## Bos taurus UBA domain containing 1 (UBAC1)

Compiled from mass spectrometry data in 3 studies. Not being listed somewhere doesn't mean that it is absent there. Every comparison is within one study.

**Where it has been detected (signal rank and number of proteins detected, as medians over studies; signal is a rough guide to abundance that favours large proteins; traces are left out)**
- submandibular gland  rank 1600 of 3100 (1 study)
- granulosa cells  rank 2500 of 4100 (1 study)
- kidney  rank 3700 of 5200 (1 study)